Saccharomyces cerevisiae SNU71 – U1 small nuclear ribonucleoprotein component SNU71

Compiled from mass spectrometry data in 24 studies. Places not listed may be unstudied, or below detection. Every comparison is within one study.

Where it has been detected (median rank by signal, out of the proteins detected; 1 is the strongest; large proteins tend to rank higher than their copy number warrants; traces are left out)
cultured cells; no. 2200 of 3900 (21 studies, middle half 1500 to 2500)

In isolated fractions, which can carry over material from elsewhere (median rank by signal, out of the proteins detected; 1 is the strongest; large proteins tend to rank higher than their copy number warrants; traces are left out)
cultured cells, chromatin; no. 520 of 4600 (1 study)

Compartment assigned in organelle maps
nucleus; yeast cells

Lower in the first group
Zeocin vs untreated, in wild-type cells — chromatin fraction of alpha-factor G1-arrested Saccharomyces cerevisiae cells — 1.3× (n=3)

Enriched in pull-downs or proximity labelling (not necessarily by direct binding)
HA-PUB1 WT pull-down vs background control pull-down — anti-HA pull-downs from Saccharomyces cerevisiae cell lysates — 7.6× (n=5)
FLAG-tagged Jlp2 pull-down vs HA-tagged Jlp2 control — anti-FLAG pull-downs from Saccharomyces cerevisiae cells — 5× (n=4)